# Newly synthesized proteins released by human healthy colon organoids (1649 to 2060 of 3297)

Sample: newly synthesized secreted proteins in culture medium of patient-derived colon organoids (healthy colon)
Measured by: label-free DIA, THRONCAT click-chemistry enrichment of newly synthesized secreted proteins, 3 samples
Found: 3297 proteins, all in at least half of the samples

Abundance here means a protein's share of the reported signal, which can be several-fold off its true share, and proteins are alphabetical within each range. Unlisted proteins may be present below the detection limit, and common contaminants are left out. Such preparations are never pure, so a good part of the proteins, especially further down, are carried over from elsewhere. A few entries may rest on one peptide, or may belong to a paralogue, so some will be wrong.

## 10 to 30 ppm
ACAT1 (Acetyl-CoA acetyltransferase, mitochondrial): annotated in: mitochondrion; ACIN1 (Apoptotic chromatin condensation inducer in the nucleus): annotated in: nucleus and nucleoplasm; ACO1 (Cytoplasmic aconitate hydratase): annotated in: cytoplasm and cytosol; ACO2 (Aconitate hydratase, mitochondrial): annotated in: mitochondrion; ACOT13 (Acyl-coenzyme A thioesterase 13): annotated in: cytoplasm and cytosol; ACOT7 (Cytosolic acyl coenzyme A thioester hydrolase): annotated in: cytoplasm and cytosol; ACOT7.1; ACTL6A (Actin-like protein 6A): annotated in: nucleus; ADAM19 (Disintegrin and metalloproteinase domain-containing protein 19): annotated in: membrane; ADD3 (Gamma-adducin): annotated in: cytoplasm and cytoskeleton.
ADGRG6 (Adhesion G-protein coupled receptor G6): annotated in: cell membrane; ADI1 (Acireductone dioxygenase): annotated in: cytoplasm and nucleus; ADSL (Adenylosuccinate lyase); ADSS2 (Adenylosuccinate synthetase isozyme 2): annotated in: cytoplasm and mitochondrion; AGL (Glycogen debranching enzyme): annotated in: cytoplasm; AGT (Angiotensinogen): annotated in: secreted; AIMP1 (Aminoacyl tRNA synthase complex-interacting multifunctional protein 1): annotated in: nucleus and cytoplasm; AK3 (GTP:AMP phosphotransferase AK3, mitochondrial): annotated in: mitochondrion; AKR1B10.1; AKR1C3 (Aldo-keto reductase family 1 member C3): annotated in: cytoplasm.
AKR7A2.2; ALAD (Delta-aminolevulinic acid dehydratase): annotated in: cytoplasm and cytosol; ALDH3A1 (Aldehyde dehydrogenase, dimeric NADP-preferring): annotated in: cytoplasm; ALDH7A1 (Alpha-aminoadipic semialdehyde dehydrogenase): annotated in: cytoplasm and cytosol; ANXA6 (Annexin A6): annotated in: cytoplasm and melanosome; AP1G1 (AP-1 complex subunit gamma-1): annotated in: Golgi and cytoplasmic vesicle; AP2B1 (AP-2 complex subunit beta): annotated in: cell membrane and membrane; AP2M1 (AP-2 complex subunit mu): annotated in: cell membrane and membrane; APCS (Serum amyloid P-component): annotated in: secreted; APEX1 (DNA repair nuclease/redox regulator APEX1): annotated in: nucleus and nucleolus.
APMAP (Adipocyte plasma membrane-associated protein): annotated in: membrane; APRT (Adenine phosphoribosyltransferase): annotated in: cytoplasm; ARFGAP3 (ADP-ribosylation factor GTPase-activating protein 3): annotated in: cytoplasm and Golgi; ARL8B (ADP-ribosylation factor-like protein 8B): annotated in: late endosome membrane and lysosome; ARPC1A.1; ARRDC1 (Arrestin domain-containing protein 1): annotated in: cell membrane; ARSA (Arylsulfatase A): annotated in: endoplasmic reticulum and lysosome; ATG3 (Ubiquitin-like-conjugating enzyme ATG3): annotated in: cytoplasm; ATOX1 (Copper transport protein ATOX1); ATP1B3 (Sodium/potassium-transporting ATPase subunit beta-3): annotated in: apical cell membrane and basolateral cell membrane.
ATP6V1B2 (V-type proton ATPase subunit B, brain isoform): annotated in: apical cell membrane and melanosome; BAG1 (BAG family molecular chaperone regulator 1): annotated in: nucleus and cytoplasm; BAG2 (BAG family molecular chaperone regulator 2); BMP1.2; BPIFA1 (BPI fold-containing family A member 1): annotated in: secreted; BPIFB1 (BPI fold-containing family B member 1): annotated in: secreted; CA9 (Carbonic anhydrase 9): annotated in: nucleus and nucleolus; CACHD1 (VWFA and cache domain-containing protein 1): annotated in: membrane; CASK (Peripheral plasma membrane protein CASK): annotated in: nucleus and cytoplasm; CASP6 (Caspase-6): annotated in: cytoplasm and nucleus.
CCAR1 (Cell division cycle and apoptosis regulator protein 1): annotated in: cytoplasm and perinuclear region; CCDC25 (Coiled-coil domain-containing protein 25): annotated in: cell membrane and endomembrane system; CCDC6 (Coiled-coil domain-containing protein 6): annotated in: cytoplasm and cytoskeleton; CCS (Copper chaperone for superoxide dismutase): annotated in: cytoplasm; CD74 (HLA class II histocompatibility antigen gamma chain): annotated in: cell membrane and endoplasmic reticulum; CD81 (CD81 antigen): annotated in: cell membrane and basolateral cell membrane; CDC5L (Cell division cycle 5-like protein): annotated in: nucleus and cytoplasm; CEACAM6 (Cell adhesion molecule CEACAM6): annotated in: cell membrane and apical cell membrane; CEACAM7 (Cell adhesion molecule CEACAM7): annotated in: cell membrane and apical cell membrane; CFD (Complement factor D): annotated in: secreted.
CFDP1 (Craniofacial development protein 1): annotated in: chromosome and centromere; CGREF1 (Cell growth regulator with EF hand domain protein 1): annotated in: secreted; CHMP2B (Charged multivesicular body protein 2b): annotated in: cytoplasm and cytosol; CIAPIN1 (Anamorsin): annotated in: cytoplasm and nucleus; CKAP5 (Cytoskeleton-associated protein 5): annotated in: cytoplasm and cytoskeleton; CKMT1A.1; CLIC3 (Chloride intracellular channel protein 3): annotated in: nucleus and membrane; CNPY2 (Protein canopy homolog 2): annotated in: endoplasmic reticulum; CNTN1 (Contactin-1): annotated in: cell membrane; COPS4 (COP9 signalosome complex subunit 4): annotated in: cytoplasm and nucleus.
COPS6 (COP9 signalosome complex subunit 6): annotated in: nucleus and cytoplasm; CORO1A (Coronin-1A): annotated in: cytoplasm and cytoskeleton; COX16 (Cytochrome c oxidase assembly protein COX16 homolog, mitochondrial): annotated in: mitochondrion; COX17 (Cytochrome c oxidase copper chaperone): annotated in: mitochondrion and cytoplasm; COX5A (Cytochrome c oxidase subunit 5A, mitochondrial): annotated in: mitochondrion; CPSF6 (Cleavage and polyadenylation specificity factor subunit 6): annotated in: nucleus and nucleoplasm; CREG1 (Protein CREG1): annotated in: secreted; CSDE1 (Cold shock domain-containing protein E1): annotated in: cytoplasm and stress granule; CSK (Tyrosine-protein kinase CSK): annotated in: cytoplasm and cell membrane; CSNK1D.1.
CST1 (Cystatin-SN): annotated in: secreted; CSTF2 (Cleavage stimulation factor subunit 2): annotated in: nucleus; CSTF2.1; CTH (Cystathionine gamma-lyase): annotated in: cytoplasm; CTNNA1.2; CUL3 (Cullin-3): annotated in: nucleus and Golgi; CYB5R2 (NADH-cytochrome b5 reductase 2); CYRIB (CYFIP-related Rac1 interactor B): annotated in: membrane and mitochondrion; DAD1 (Dolichyl-diphosphooligosaccharide--protein glycosyltransferase subunit DAD1): annotated in: endoplasmic reticulum; DARS1 (Aspartate--tRNA ligase, cytoplasmic): annotated in: cytoplasm and cytosol.
DBNL (Drebrin-like protein): annotated in: cytoplasm and cytoskeleton; DDT (D-dopachrome decarboxylase): annotated in: cytoplasm; DDX21 (Nucleolar RNA helicase 2): annotated in: nucleus and nucleolus; DDX3X (ATP-dependent RNA helicase DDX3X): annotated in: cell membrane and nucleus; DFFA (DNA fragmentation factor subunit alpha): annotated in: cytoplasm; DHRS11 (Dehydrogenase/reductase SDR family member 11): annotated in: secreted; DHX15 (ATP-dependent RNA helicase DHX15): annotated in: nucleus and nucleolus; DKK4 (Dickkopf-related protein 4): annotated in: secreted; DLST (Dihydrolipoyllysine-residue succinyltransferase component of 2-oxoglutarate dehydrogenase complex, mitochondrial): annotated in: mitochondrion and nucleus; DNAJC7 (DnaJ homolog subfamily C member 7): annotated in: cytoplasm and nucleus.
DNAJC9 (DnaJ homolog subfamily C member 9): annotated in: nucleus and cytoplasm; DPP7 (Dipeptidyl peptidase 2): annotated in: lysosome and cytoplasmic vesicle; DPY30 (Protein dpy-30 homolog): annotated in: nucleus and Golgi; DSG3 (Desmoglein-3): annotated in: cell membrane and cell junction; DYNC1I2 (Cytoplasmic dynein 1 intermediate chain 2): annotated in: cytoplasm and cytoskeleton; DYNC1LI2 (Cytoplasmic dynein 1 light intermediate chain 2): annotated in: cytoplasm and cytoskeleton; EBP (3-beta-hydroxysteroid-Delta(8),Delta(7)-isomerase): annotated in: endoplasmic reticulum and nucleus; ECH1 (Delta(3,5)-Delta(2,4)-dienoyl-CoA isomerase, mitochondrial): annotated in: mitochondrion and peroxisome; ECHS1 (Enoyl-CoA hydratase, mitochondrial): annotated in: mitochondrion; ECI1 (Enoyl-CoA delta isomerase 1, mitochondrial): annotated in: mitochondrion.
EEA1 (Early endosome antigen 1): annotated in: cytoplasm and early endosome membrane; EFNA3 (Ephrin-A3): annotated in: cell membrane; EFTUD2 (116 kDa U5 small nuclear ribonucleoprotein component): annotated in: nucleus; EHD1 (EH domain-containing protein 1): annotated in: recycling endosome membrane and early endosome membrane; EIF1AX.1; EIF2A (Eukaryotic translation initiation factor 2A); EIF2S2 (Eukaryotic translation initiation factor 2 subunit 2): annotated in: cytoplasm and cytosol; EIF3A (Eukaryotic translation initiation factor 3 subunit A): annotated in: cytoplasm; EIF3B (Eukaryotic translation initiation factor 3 subunit B): annotated in: cytoplasm and stress granule; EIF3E (Eukaryotic translation initiation factor 3 subunit E): annotated in: cytoplasm and nucleus.
EIF3J (Eukaryotic translation initiation factor 3 subunit J): annotated in: cytoplasm; EIF4A3 (Eukaryotic initiation factor 4A-III): annotated in: nucleus and cytoplasm; EIF4EBP1 (Eukaryotic translation initiation factor 4E-binding protein 1): annotated in: cytoplasm and nucleus; EIF5 (Eukaryotic translation initiation factor 5): annotated in: cytoplasm; EIF5B (Eukaryotic translation initiation factor 5B): annotated in: cytoplasm; EMD (Emerin): annotated in: nucleus; ENO2 (Gamma-enolase): annotated in: cytoplasm and cell membrane; ENSA (Alpha-endosulfine): annotated in: cytoplasm; EPHA4.1; EPS8 (Epidermal growth factor receptor kinase substrate 8): annotated in: cytoplasm and cell cortex.
EPS8L2 (Epidermal growth factor receptor kinase substrate 8-like protein 2): annotated in: cytoplasm and cell projection; EPS8L3 (Epidermal growth factor receptor kinase substrate 8-like protein 3): annotated in: cytoplasm; ERAP1 (Endoplasmic reticulum aminopeptidase 1): annotated in: endoplasmic reticulum; ERBB2 (Receptor tyrosine-protein kinase erbB-2): annotated in: cell membrane and cell projection; ERH (Enhancer of rudimentary homolog): annotated in: nucleus; ETHE1 (Persulfide dioxygenase ETHE1, mitochondrial): annotated in: cytoplasm and nucleus; EVPL.1; F10 (Coagulation factor X): annotated in: secreted; FAHD1 (Oxaloacetate tautomerase FAHD1, mitochondrial): annotated in: mitochondrion and cytoplasm; FAM234A (Protein FAM234A): annotated in: membrane.
FAM3B (Protein FAM3B): annotated in: secreted; FARSB (Phenylalanine--tRNA ligase beta subunit): annotated in: cytoplasm; FAS (Tumor necrosis factor receptor superfamily member 6): annotated in: cell membrane and membrane raft; FAU (Ubiquitin-like FUBI-ribosomal protein eS30 fusion protein): annotated in: cytoplasm and nucleus; FGFRL1 (Fibroblast growth factor receptor-like 1): annotated in: membrane; FHL1 (Four and a half LIM domains protein 1): annotated in: cytoplasm and nucleus; FLRT3 (Leucine-rich repeat transmembrane protein FLRT3): annotated in: cell membrane and presynaptic cell membrane; FMOD.1; FTO (Alpha-ketoglutarate-dependent dioxygenase FTO): annotated in: nucleus and cytoplasm; GALNT10 (Polypeptide N-acetylgalactosaminyltransferase 10): annotated in: Golgi.
GALNT18 (Polypeptide N-acetylgalactosaminyltransferase 18): annotated in: Golgi; GART (Trifunctional purine biosynthetic protein adenosine-3); GATM (Glycine amidinotransferase, mitochondrial): annotated in: mitochondrion and cytoplasm; GCNT3 (Beta-1,3-galactosyl-O-glycosyl-glycoprotein beta-1,6-N-acetylglucosaminyltransferase 3): annotated in: Golgi; GET3 (ATPase GET3): annotated in: cytoplasm and endoplasmic reticulum; GFPT1 (Glutamine--fructose-6-phosphate aminotransferase [isomerizing] 1); GIGYF2 (GRB10-interacting GYF protein 2); GLUD1 (Glutamate dehydrogenase 1, mitochondrial): annotated in: mitochondrion and endoplasmic reticulum; GNAI1.2; GNB2 (Guanine nucleotide-binding protein G(I)/G(S)/G(T) subunit beta-2): annotated in: cytoplasm and perinuclear region.
GPHN (Gephyrin): annotated in: postsynaptic cell membrane and cell membrane; GPR180 (Integral membrane protein GPR180): annotated in: membrane; GPS1 (COP9 signalosome complex subunit 1): annotated in: cytoplasm and nucleus; GPX4 (Phospholipid hydroperoxide glutathione peroxidase GPX4): annotated in: mitochondrion and cytoplasm; GSTM3 (Glutathione S-transferase Mu 3): annotated in: cytoplasm; GTF2A1 (Transcription initiation factor IIA subunit 1): annotated in: nucleus; GTF2A2 (Transcription initiation factor IIA subunit 2): annotated in: nucleus; HACL1 (2-hydroxyacyl-CoA lyase 1): annotated in: peroxisome; HADHA (Trifunctional enzyme subunit alpha, mitochondrial): annotated in: mitochondrion; HEXIM1 (Protein HEXIM1): annotated in: nucleus and cytoplasm.
HIP1R (Huntingtin-interacting protein 1-related protein): annotated in: cytoplasm and perinuclear region; HM13 (Signal peptide peptidase): annotated in: endoplasmic reticulum and membrane; HNRNPH1.2; HPCA (Neuron-specific calcium-binding protein hippocalcin): annotated in: cytoplasm and cytosol; HSD17B10 (3-hydroxyacyl-CoA dehydrogenase type-2): annotated in: mitochondrion; HSPA2.3; HSPA4L (Heat shock 70 kDa protein 4L): annotated in: cytoplasm and nucleus; IARS1 (Isoleucine--tRNA ligase, cytoplasmic): annotated in: cytoplasm and cytosol; IGBP1 (Immunoglobulin-binding protein 1): annotated in: cytoplasm; IGFBP5 (Insulin-like growth factor-binding protein 5): annotated in: secreted and cytoplasm.
IL18 (Interleukin-18): annotated in: cytoplasm and cytosol; IL36RN (Interleukin-36 receptor antagonist protein): annotated in: cytoplasm and secreted; IPO5 (Importin-5): annotated in: cytoplasm and nucleus; IQGAP1.1; ISG20 (Interferon-stimulated gene 20 kDa protein): annotated in: nucleus and nucleolus; ITM2C (Integral membrane protein 2C): annotated in: lysosome and cell membrane; KPNA3.1; KTN1 (Kinectin): annotated in: endoplasmic reticulum; LAMA3.1; LAMA5 (Laminin subunit alpha-5): annotated in: secreted and extracellular space.
LAMB3 (Laminin subunit beta-3): annotated in: secreted and extracellular space; LAMTOR5 (Ragulator complex protein LAMTOR5): annotated in: lysosome and cytoplasm; LANCL1 (Glutathione S-transferase LANCL1): annotated in: cytoplasm and cell membrane; LARP1 (La-related protein 1): annotated in: cytoplasm and cytoplasmic granule; LARS1 (Leucine--tRNA ligase, cytoplasmic): annotated in: cytoplasm; LCN15 (Lipocalin-15): annotated in: secreted; LGALS1 (Galectin-1): annotated in: secreted and extracellular space; LIMA1 (LIM domain and actin-binding protein 1): annotated in: cytoplasm and cell junction; LPP (Lipoma-preferred partner): annotated in: nucleus and cytoplasm; LRRC47 (Leucine-rich repeat-containing protein 47).
LRRFIP1 (Leucine-rich repeat flightless-interacting protein 1): annotated in: nucleus and cytoplasm; LSM2 (U6 snRNA-associated Sm-like protein LSm2): annotated in: nucleus; LSM6 (U6 snRNA-associated Sm-like protein LSm6): annotated in: cytoplasm and nucleus; LUC7L2 (Putative RNA-binding protein Luc7-like 2): annotated in: nucleus and nucleoplasm; LXN (Latexin): annotated in: cytoplasm; LYPLA2 (Acyl-protein thioesterase 2): annotated in: cytoplasm; MAGOH (Protein mago nashi homolog): annotated in: nucleus and cytoplasm; MAN1B1 (Endoplasmic reticulum mannosyl-oligosaccharide 1,2-alpha-mannosidase): annotated in: endoplasmic reticulum; MAN2A1.1; MANBA (Beta-mannosidase): annotated in: lysosome.
MAPK13 (Mitogen-activated protein kinase 13); MAPK3 (Mitogen-activated protein kinase 3): annotated in: cytoplasm and nucleus; MCM4 (DNA replication licensing factor MCM4): annotated in: nucleus and chromosome; MCM6 (DNA replication licensing factor MCM6): annotated in: nucleus and chromosome; MCRIP1 (Mapk-regulated corepressor-interacting protein 1): annotated in: nucleus and cytoplasm; METAP1 (Methionine aminopeptidase 1): annotated in: cytoplasm; MICB (MHC class I polypeptide-related sequence B): annotated in: cell membrane; MISP (Mitotic interactor and substrate of PLK1): annotated in: cell junction and focal adhesion; MLEC (Malectin): annotated in: endoplasmic reticulum; MMP10 (Stromelysin-2): annotated in: secreted and extracellular space.
MPST (3-mercaptopyruvate sulfurtransferase): annotated in: cytoplasm and mitochondrion; MTA2 (Metastasis-associated protein MTA2): annotated in: nucleus; MTDH (Protein LYRIC): annotated in: endoplasmic reticulum and nucleus; MTHFD1 (C-1-tetrahydrofolate synthase, cytoplasmic): annotated in: cytoplasm; MYH1.10; MYH1.12; MYH1.2; MYO1C (Unconventional myosin-Ic): annotated in: cytoplasm and nucleus; MYO1E (Unconventional myosin-Ie): annotated in: cytoplasm and cytoskeleton; NACA.1.
NCSTN (Nicastrin): annotated in: membrane and cytoplasmic vesicle membrane; NOP14 (Nucleolar protein 14): annotated in: nucleus and nucleolus; NOP2 (28S rRNA (cytosine(4447)-C(5))-methyltransferase): annotated in: nucleus and nucleolus; NPC1 (NPC intracellular cholesterol transporter 1): annotated in: late endosome membrane and lysosome; NPLOC4 (Nuclear protein localization protein 4 homolog): annotated in: cytoplasm and cytosol; NPTX2 (Neuronal pentraxin-2): annotated in: secreted; NRCAM (Neuronal cell adhesion molecule): annotated in: cell membrane and cell projection; NRP2 (Neuropilin-2): annotated in: membrane and secreted; NT5E (5'-nucleotidase): annotated in: cell membrane; NUDT9 (ADP-ribose pyrophosphatase, mitochondrial): annotated in: mitochondrion.
NUMA1 (Nuclear mitotic apparatus protein 1): annotated in: nucleus and nucleoplasm; OCLN (Occludin): annotated in: cell membrane and cell junction; OGDH.1; OS9 (Protein OS-9): annotated in: endoplasmic reticulum; PADI1.1; PAK2 (Serine/threonine-protein kinase PAK 2): annotated in: cytoplasm and nucleus; PAK2.1; PALLD (Palladin): annotated in: cytoplasm and cytoskeleton; PBDC1 (Protein PBDC1); PCBP3 (Poly(rC)-binding protein 3): annotated in: cytoplasm.
PCDH7 (Protocadherin-7): annotated in: cell membrane; PCSK1N (ProSAAS): annotated in: secreted and Golgi; PCSK7 (Proprotein convertase subtilisin/kexin type 7): annotated in: Golgi; PF4.1; PFAS (Phosphoribosylformylglycinamidine synthase): annotated in: cytoplasm; PHB1 (Prohibitin 1): annotated in: mitochondrion and nucleus; PHB2 (Prohibitin-2): annotated in: mitochondrion and cytoplasm; PHPT1 (14 kDa phosphohistidine phosphatase): annotated in: cytoplasm; PIN4 (Peptidyl-prolyl cis-trans isomerase NIMA-interacting 4): annotated in: nucleus and nucleolus; PKDCC (Extracellular tyrosine-protein kinase PKDCC): annotated in: secreted and Golgi.
PLA2G4B (Cytosolic phospholipase A2 beta): annotated in: cytoplasm and cytosol; PLA2G4D (Cytosolic phospholipase A2 delta): annotated in: cytoplasm and cytosol; PLAT (Tissue-type plasminogen activator): annotated in: secreted and extracellular space; PLEKHB2 (Pleckstrin homology domain-containing family B member 2): annotated in: recycling endosome membrane; PLIN3 (Perilipin-3): annotated in: lipid droplet and endosome membrane; PNPO (Pyridoxine-5'-phosphate oxidase); PPID (Peptidyl-prolyl cis-trans isomerase D): annotated in: cytoplasm and nucleus; PPIL4 (Peptidyl-prolyl cis-trans isomerase-like 4): annotated in: nucleus; PPM1G (Protein phosphatase 1G): annotated in: cytoplasm and membrane; PPP1CA.3.
PPP1R13L (RelA-associated inhibitor): annotated in: cytoplasm and nucleus; PPP1R2.1; PPP1R7 (Protein phosphatase 1 regulatory subunit 7): annotated in: nucleus; PPP2R2A (Serine/threonine-protein phosphatase 2A 55 kDa regulatory subunit B alpha isoform); PPP3CA (Protein phosphatase 3 catalytic subunit alpha): annotated in: cytoplasm and cell membrane; PPP4C (Serine/threonine-protein phosphatase 4 catalytic subunit): annotated in: cytoplasm and nucleus; PRKDC (DNA-dependent protein kinase catalytic subunit): annotated in: nucleus and nucleolus; PRMT1.1; PROM1 (Prominin-1): annotated in: apical cell membrane and cell projection; PRRC1 (Protein PRRC1): annotated in: Golgi and cytoplasm.
PSCA (Prostate stem cell antigen): annotated in: cell membrane; PSMD10 (26S proteasome non-ATPase regulatory subunit 10): annotated in: cytoplasm and nucleus; PSMD13 (26S proteasome non-ATPase regulatory subunit 13); PSMD14 (26S proteasome non-ATPase regulatory subunit 14); PSMF1 (Proteasome inhibitor PI31 subunit): annotated in: cytoplasm and endoplasmic reticulum; PTGR1 (Prostaglandin reductase 1): annotated in: cytoplasm; PXN (Paxillin): annotated in: cytoplasm and cytoskeleton; PYGL (Glycogen phosphorylase, liver form): annotated in: cytoplasm and cytosol; RAB11A (Ras-related protein Rab-11A): annotated in: cell membrane and endosome membrane; RAB11B (Ras-related protein Rab-11B): annotated in: recycling endosome membrane and cytoplasmic vesicle.
RAB14 (Ras-related protein Rab-14): annotated in: recycling endosome and early endosome membrane; RAB1B (Ras-related protein Rab-1B): annotated in: cytoplasm and membrane; RAB21 (Ras-related protein Rab-21): annotated in: endoplasmic reticulum and Golgi; RAB2A.1; RALY (RNA-binding protein Raly): annotated in: nucleus; RANBP2 (E3 SUMO-protein ligase RanBP2): annotated in: nucleus and nuclear pore complex; RAP1A (Ras-related protein Rap-1A): annotated in: cell membrane and cytoplasm; RARS1 (Arginine--tRNA ligase, cytoplasmic): annotated in: cytoplasm and cytosol; RBBP7 (Histone-binding protein RBBP7): annotated in: nucleus; RBM10.
RBM39 (RNA-binding protein 39): annotated in: nucleus; RCC1 (Regulator of chromosome condensation): annotated in: nucleus and chromosome; RGMB (Repulsive guidance molecule B): annotated in: cell membrane and membrane raft; RHOA (Transforming protein RhoA): annotated in: cell membrane and cytoplasm; RIDA (2-iminobutanoate/2-iminopropanoate deaminase): annotated in: cytoplasm and nucleus; RNF114 (E3 ubiquitin-protein ligase RNF114): annotated in: cytoplasm and nucleus; RPA1 (Replication protein A 70 kDa DNA-binding subunit): annotated in: nucleus and pml body; RPL10.1; RPL14 (Large ribosomal subunit protein eL14): annotated in: cytoplasm; RPL15 (Large ribosomal subunit protein eL15): annotated in: cytoplasm.
RPL23 (Large ribosomal subunit protein uL14): annotated in: cytoplasm; RPL24 (Large ribosomal subunit protein eL24): annotated in: cytoplasm; RPL27A (Large ribosomal subunit protein uL15): annotated in: cytoplasm; RPL3 (Large ribosomal subunit protein uL3): annotated in: nucleus and nucleolus; RPL32 (Large ribosomal subunit protein eL32): annotated in: cytoplasm; RPS10.1; RPS3A (Small ribosomal subunit protein eS1): annotated in: cytoplasm and nucleus; RRM2B (Ribonucleoside-diphosphate reductase subunit M2 B): annotated in: cytoplasm and nucleus; RSU1 (Ras suppressor protein 1); RTCB (RNA-splicing ligase RtcB homolog): annotated in: nucleus and cytoplasm.
RUVBL2 (RuvB-like 2): annotated in: nucleus and nucleoplasm; S100A4 (Protein S100-A4): annotated in: secreted and nucleus; S100A7.1; SAFB.1; SAMD4B (Protein Smaug homolog 2): annotated in: cytoplasm and nucleus; SAR1B (Small COPII coat GTPase SAR1B): annotated in: endoplasmic reticulum and Golgi; SARG (Specifically androgen-regulated gene protein): annotated in: cytoplasm; SDHA (Succinate dehydrogenase [ubiquinone] flavoprotein subunit, mitochondrial): annotated in: mitochondrion; SEC23IP (SEC23-interacting protein): annotated in: cytoplasmic vesicle and copii-coated vesicle membrane; SEC24C (Protein transport protein Sec24C): annotated in: cytoplasmic vesicle and copii-coated vesicle membrane.
SEC61A1 (Protein transport protein Sec61 subunit alpha isoform 1): annotated in: endoplasmic reticulum; SERPING1 (Plasma protease C1 inhibitor): annotated in: secreted; SF3A3 (Splicing factor 3A subunit 3): annotated in: nucleus; SIN3A (Paired amphipathic helix protein Sin3a): annotated in: nucleus and nucleolus; SLC25A5.1; SLC4A1AP (Kanadaptin): annotated in: nucleus and cytoplasm; SLCO1B1 (Solute carrier organic anion transporter family member 1B1): annotated in: basolateral cell membrane and basal cell membrane; SLIT2 (Slit homolog 2 protein): annotated in: secreted; SMAP (Small acidic protein); SMPDL3A (Cyclic GMP-AMP phosphodiesterase SMPDL3A): annotated in: secreted.
SMS (Spermine synthase); SMU1 (WD40 repeat-containing protein SMU1): annotated in: cytoplasm and nucleus; SNRNP200 (U5 small nuclear ribonucleoprotein 200 kDa helicase): annotated in: nucleus; SNRPC (U1 small nuclear ribonucleoprotein C): annotated in: nucleus; SNX1.1; SPAG9 (C-Jun-amino-terminal kinase-interacting protein 4): annotated in: cytoplasm and perinuclear region; SPARCL1 (SPARC-like protein 1): annotated in: secreted and extracellular space; SPTBN1.1; SQOR (Sulfide:quinone oxidoreductase, mitochondrial): annotated in: mitochondrion; SRA1 (Steroid receptor RNA activator 1): annotated in: nucleus and cytoplasm.
SRM (Spermidine synthase); SRPX2 (Sushi repeat-containing protein SRPX2): annotated in: secreted and cytoplasm; SRRM1 (Serine/arginine repetitive matrix protein 1): annotated in: nucleus; SRSF6 (Serine/arginine-rich splicing factor 6): annotated in: nucleus; STK24.3; STMN2 (Stathmin-2): annotated in: cytoplasm and perinuclear region; STRBP (Spermatid perinuclear RNA-binding protein): annotated in: cytoplasm; STS (Steryl-sulfatase): annotated in: cytoplasmic vesicle and secretory vesicle; STT3A (Dolichyl-diphosphooligosaccharide--protein glycosyltransferase subunit STT3A): annotated in: endoplasmic reticulum; STX12 (Syntaxin-12): annotated in: endosome membrane and Golgi.
STX7 (Syntaxin-7): annotated in: early endosome membrane; TACC3 (Transforming acidic coiled-coil-containing protein 3): annotated in: cytoplasm and cytoskeleton; TACSTD2 (Tumor-associated calcium signal transducer 2): annotated in: membrane; TAX1BP1 (Tax1-binding protein 1): annotated in: cytoplasm and mitochondrion; TBL1XR1 (F-box-like/WD repeat-containing protein TBL1XR1): annotated in: nucleus; TCERG1 (Transcription elongation regulator 1): annotated in: nucleus; TCN2 (Transcobalamin-2): annotated in: secreted; TCOF1 (Treacle protein): annotated in: nucleus and nucleolus; TERF2IP (Telomeric repeat-binding factor 2-interacting protein 1): annotated in: nucleus and cytoplasm; TGFB1 (Transforming growth factor beta-1 proprotein): annotated in: secreted and extracellular space.
TGS1 (Trimethylguanosine synthase): annotated in: cytoplasm and nucleus; THRAP3 (Thyroid hormone receptor-associated protein 3): annotated in: nucleus and nucleoplasm; TIMM13 (Mitochondrial import inner membrane translocase subunit Tim13): annotated in: mitochondrion; TIMM8B (Mitochondrial import inner membrane translocase subunit Tim8 B): annotated in: mitochondrion; TIMP4 (Metalloproteinase inhibitor 4): annotated in: secreted; TJP2 (Tight junction protein 2): annotated in: cell junction and adherens junction; TKFC (Triokinase/FMN cyclase); TMED7 (Transmembrane emp24 domain-containing protein 7): annotated in: endoplasmic reticulum and Golgi; TMOD3 (Tropomodulin-3): annotated in: cytoplasm and cytoskeleton; TMPRSS2 (Transmembrane protease serine 2): annotated in: cell membrane and secreted.
TNFRSF1B (Tumor necrosis factor receptor superfamily member 1B): annotated in: cell membrane and secreted; TPM3.1; TSC22D1 (TSC22 domain family protein 1): annotated in: cytoplasm and nucleus; TSG101 (Tumor susceptibility gene 101 protein): annotated in: cytoplasm and early endosome membrane; TTLL12 (Tubulin--tyrosine ligase-like protein 12): annotated in: cytoplasm and midbody; TUBA1A (Tubulin alpha-1A chain): annotated in: cytoplasm and cytoskeleton; TUBB3 (Tubulin beta-3 chain): annotated in: cytoplasm and cytoskeleton; TWF2 (Twinfilin-2): annotated in: cytoplasm and cytoskeleton; TXNL4A (Thioredoxin-like protein 4A): annotated in: nucleus; UBA2 (SUMO-activating enzyme subunit 2): annotated in: cytoplasm and nucleus.
UBE2D2.1; UBE2D3 (Ubiquitin-conjugating enzyme E2 D3): annotated in: cell membrane and endosome membrane; UBE2H (Ubiquitin-conjugating enzyme E2 H); UBE2L3.1; UBE2R2 (Ubiquitin-conjugating enzyme E2 R2); UBE2Z (Ubiquitin-conjugating enzyme E2 Z): annotated in: cytoplasm and nucleus; UGGT1 (UDP-glucose:glycoprotein glucosyltransferase 1): annotated in: endoplasmic reticulum; UPF1 (Regulator of nonsense transcripts 1): annotated in: cytoplasm and p-body; UROD (Uroporphyrinogen decarboxylase): annotated in: cytoplasm and cytosol; USP14 (Ubiquitin carboxyl-terminal hydrolase 14): annotated in: cytoplasm and cell membrane.
USP15 (Ubiquitin carboxyl-terminal hydrolase 15): annotated in: cytoplasm and nucleus; USP7 (Ubiquitin carboxyl-terminal hydrolase 7): annotated in: nucleus and cytoplasm; VSIG8 (V-set and immunoglobulin domain-containing protein 8): annotated in: membrane; VSNL1 (Visinin-like protein 1); VSTM2L (V-set and transmembrane domain-containing protein 2-like protein); VWA1 (von Willebrand factor A domain-containing protein 1): annotated in: secreted and extracellular space; YBX1 (Y-box-binding protein 1): annotated in: cytoplasm and nucleus; YKT6 (Synaptobrevin homolog YKT6): annotated in: cytoplasm and cytosol; YTHDF1.2; YTHDF3 (YTH domain-containing family protein 3): annotated in: cytoplasm and cytosol.
YWHAB.2; ZC3H14 (Zinc finger CCCH domain-containing protein 14): annotated in: nucleus and cytoplasm.